## Serum metabolites in male C57BL/6J mice: isoflurane overdose versus cervical dislocation

Fasted adult male C57BL/6J mice were killed either by an overdose of the inhaled anesthetic isoflurane or by cervical dislocation, and serum was collected immediately afterwards. Both are euthanasia methods, but isoflurane overdose involves a period of deepening anesthesia and respiratory depression before death. Metabolites were measured by HILIC LC-MS in negative ion mode.

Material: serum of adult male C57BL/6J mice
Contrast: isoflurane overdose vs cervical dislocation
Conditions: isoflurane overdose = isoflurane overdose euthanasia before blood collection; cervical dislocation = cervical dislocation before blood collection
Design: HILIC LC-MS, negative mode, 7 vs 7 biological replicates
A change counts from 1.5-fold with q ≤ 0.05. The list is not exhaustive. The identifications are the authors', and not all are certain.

Of 64 compounds compared, 3 were higher and 7 lower in “isoflurane overdose” than in “cervical dislocation”.

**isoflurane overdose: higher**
Adenine  2.1x, 7/7 agree
Uridine  1.9x, 7/7 agree
Uracil  1.7x, 7/7 agree

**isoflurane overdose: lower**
Phosphocreatine  3.9x, 7/7 agree
Hexose phosphate  3.5x, 7/7 agree
Aspartic acid  2.6x, 7/7 agree
Glutamic acid  2.2x, 7/7 agree
3-Phosphoglyceric acid  2.1x, 7/7 agree
Ribulose 5-phosphate or Ribose 5-phosphate  2x, 6/7 agree
Taurine  1.9x, 7/7 agree

Adenine, uridine and uracil, which are nucleotide breakdown products, are higher after isoflurane overdose. Hexose phosphate, 3-phosphoglycerate, glutamate, aspartate and taurine are lower. Many of these lower compounds are mainly intracellular, so part of the difference may come from release of cell contents during cervical dislocation.